== Coq8a Atypical kinase COQ8A, mitochondrial in Rattus norvegicus ==

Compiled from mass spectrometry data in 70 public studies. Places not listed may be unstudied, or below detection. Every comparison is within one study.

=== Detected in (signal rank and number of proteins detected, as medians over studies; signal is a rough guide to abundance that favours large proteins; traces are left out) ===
• left ventricle	no. 200 of 5400 (1 study)
• muscle	no. 140 of 1400 (1 study)
• right ventricle	no. 230 of 3200 (2 studies, 210 to 250)
• right atrium	no. 320 of 5700 (1 study)
• left atrium	no. 330 of 5600 (1 study)
• heart ventricle	no. 200 of 2100 (1 study)
• heart left ventricle	no. 330 of 3300 (5 studies, 270 to 420)
• skeletal muscle	no. 300 of 2600 (2 studies, 200 to 410)
• plantaris muscle	no. 220 of 1100 (1 study)
• heart	no. 300 of 2100 (14 studies, middle half 260 to 340)
• gastrocnemius muscle	no. 140 of 400 (1 study)
• cardiomyocytes	no. 560 of 4000 (3 studies, 440 to 1400)
• tibialis anterior muscle	no. 240 of 640 (1 study)
• liver	no. 560 of 3000 (14 studies, middle half 490 to 710)
• Sertoli cells	no. 850 of 4400 (1 study)
• atrial cardiomyocytes	no. 960 of 4400 (1 study)
• prostate	no. 1500 of 3900 (1 study)
• kidney tubules	no. 1900 of 5900 (1 study)
• primary hepatocytes	no. 1200 of 2200 (1 study)
• kidney	no. 1800 of 5100 (5 studies, 1300 to 2100)
• glomerulus	no. 2200 of 6200 (1 study)
• nucleus accumbens	no. 2200 of 5900 (2 studies, 1400 to 3000)
• NR8383 cells	no. 2300 of 6000 (1 study)
• cerebellum molecular layer	no. 2200 of 5100 (1 study)
• medial amygdala	no. 2100 of 4500 (1 study)
• spinal cord	no. 2600 of 6200 (3 studies, 2500 to 3400)
• spermatids	no. 2200 of 4200 (1 study)
• lateral septum	no. 2100 of 3800 (1 study)
• spermatocytes	no. 2200 of 4300 (1 study)
• hippocampus	no. 3300 of 8500 (2 studies, 2600 to 3900)
• frontal cortex	no. 2600 of 4800 (1 study)
• submandibular gland	no. 2700 of 4700 (1 study)
• lung	no. 3500 of 7600 (2 studies, 3400 to 3700)
• cerebellar white matter	no. 2900 of 4900 (1 study)
• cultured neuronal cells	no. 3300 of 6300 (1 study)
• testis	no. 3300 of 5600 (1 study)
• neurointermediate lobe of pituitary	no. 4100 of 7800 (1 study)
• INS-1E cells	no. 5500 of 10000 (1 study)

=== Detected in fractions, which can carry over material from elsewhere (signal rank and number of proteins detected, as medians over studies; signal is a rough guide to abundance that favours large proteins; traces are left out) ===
• heart, mitochondria	no. 160 of 790 (1 study)
• right ventricle, mitochondria	no. 350 of 2500 (1 study)
• liver, microsomes	no. 830 of 5400 (1 study)

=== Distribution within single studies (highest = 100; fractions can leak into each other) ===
• left ventricle 100, right ventricle 92, right atrium 44, left atrium 35
• skeletal muscle 100, heart 48, liver 22, kidney 3, down to spleen 1
• skeletal muscle 100, kidney 14, testis 6, lung 5
• fractions of INS-1E cells: membranes 100, whole 35, nucleus 25

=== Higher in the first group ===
• membrane-enriched fraction of rat L6 myoblast cell line differentiated into myotubes; 7-day myotubes vs undifferentiated myoblasts: 3.7× (n=3)

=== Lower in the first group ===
• angiotumoroids of primary rat breast tumor cells co-cultured with adipose-derived microvascular fragments in low-attachment culture vs spheroids of rat adipose-derived microvascular fragments grown in low-attachment culture; angiotumoroid (tumor cells plus microvascular fragments) vs microvascular fragment spheroid: quantified only in MVF spheroid (n=4)
• heart tissue of rats; myocardial infarction vs sham operation, 15 days after operation: 1.9× (n=3)
• heart tissue of rats; 15 days vs day of myocardial infarction, untreated: 1.6× (n=3)
• hearts of young Sprague-Dawley rats, males and females pooled; doxorubicin vs saline: 1.5× (n=6)
• neonatal rat ventricular myocytes in culture; Tbx18 transduction vs GFP transduction: 2.4× (n=5)
• spinal cord of adult Sprague-Dawley rats; cryoapplication spinal cord injury site vs intact (15 h): 1.6× (n=2)

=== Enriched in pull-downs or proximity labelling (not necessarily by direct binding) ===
• RFP-Trap pull-downs from neonatal rat ventricular myocytes; PDE2A2-mCherry pull-down vs mCherry alone: 3.5× (n=3)
• RFP-Trap pull-downs from neonatal rat ventricular myocytes; PDE3A1-mCherry pull-down vs mCherry alone: 2.4× (n=3)

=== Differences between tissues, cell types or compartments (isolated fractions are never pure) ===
• Rattus norvegicus; brain vs liver: 6.6× lower (n=3)
• Rattus norvegicus INS-1E cells; membrane fraction vs total lysate: 2.3× higher (n=3)
• Rattus norvegicus; kidney vs liver: 3.8× lower (n=3)
• heart tissue of rats; left atrium vs left ventricle: 2.7× lower (n=3)
• Rattus norvegicus; liver vs brain: 13× higher (n=8, technical repeats)
• Rattus norvegicus; lung vs kidney: 3.1× lower (n=4)
• Rattus norvegicus; skeletal muscle vs liver, both fresh frozen: 7.3× higher (n=4)
• heart tissue of rats; right atrium vs right ventricle: 2.1× lower (n=3)
• Rattus norvegicus; skeletal muscle vs heart: 2.5× higher (n=8, technical repeats)
• Rattus norvegicus; leg muscle vs kidney: 7.6× higher (n=4)
• Rattus norvegicus; testis vs liver, both fresh frozen: 10× lower (n=4)
• Rattus norvegicus; testis vs kidney: 2.4× lower (n=4)